fhuE – Hydroxamate siderophore receptor FhuE, Escherichia coli

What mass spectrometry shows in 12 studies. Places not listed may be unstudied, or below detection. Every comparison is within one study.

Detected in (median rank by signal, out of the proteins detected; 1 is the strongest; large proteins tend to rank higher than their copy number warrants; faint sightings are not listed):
  biofilm | rank 1100 of 1800 (1 study)
  cultured cells (Escherichia coli with Escherichia virus T7) | rank 1700 of 2700 (1 study)

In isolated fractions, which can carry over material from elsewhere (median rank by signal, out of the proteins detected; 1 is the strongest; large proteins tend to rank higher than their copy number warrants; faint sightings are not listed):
  cultured cells, membranes | rank 210 of 1300 (1 study)
  culture medium (Escherichia phage lambda with Escherichia coli) | rank 280 of 1500 (1 study)
  cultured cells, insoluble fraction | rank 380 of 2100 (1 study)

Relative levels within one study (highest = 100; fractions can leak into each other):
  fractions of cultured cells: membrane vesicles 100, membrane vesicles, gradient fraction 10 95, membrane vesicles, gradient fraction 8 91, membrane vesicles, gradient fraction 11 74, down to membrane vesicles, gradient fraction 2 10

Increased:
  fur deletion vs wild type, anaerobic growth [Escherichia coli K-12 MG1655 cells grown in MOPS glucose minimal medium]: 54-fold (n=3)
  fur ryhB double deletion vs wild type, anaerobic growth [Escherichia coli K-12 MG1655 cells grown in MOPS glucose minimal medium]: 22-fold (n=3)
  fur deletion vs wild type, aerobic growth [Escherichia coli K-12 MG1655 cells grown in MOPS glucose minimal medium]: 15-fold (n=3)
  hfq deletion vs wild type [Escherichia coli K-12 MG1655 cells grown in Gutnick minimal medium and nitrogen-starved for 24 h]: 5.2-fold (n=3)
  tsp deletion vs wild type [Escherichia coli K-12 MG1655 cells in late stationary phase LB culture]: 1.8-fold (n=3)

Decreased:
  editing-deficient IleRS vs wild-type IleRS, both with clpB deletion and valine added [Escherichia coli K-12 cells]: 2.7-fold (n=4)
  editing-deficient IleRS vs wild-type IleRS, both with clpB deletion and norvaline added [Escherichia coli K-12 cells]: 2.3-fold (n=4)
  valine added vs no addition, editing-deficient IleRS with clpB deletion [Escherichia coli K-12 cells]: 1.9-fold (n=4)
  norvaline added vs no addition, editing-deficient IleRS with clpB deletion [Escherichia coli K-12 cells]: 1.6-fold (n=4); this study has 2 more such comparisons
  exponential phase vs lag phase [Escherichia coli K-12 DH5α cells grown in M9LB medium]: 2.3-fold (n=3)
  glucose plus casamino acids vs glucose only, wild type [Escherichia coli BW25113 cells grown in M9 minimal medium]: 2.7-fold (n=3)
  glucose plus casamino acids vs glucose only, argR deletion [Escherichia coli BW25113 cells grown in M9 minimal medium]: 3.7-fold (n=3)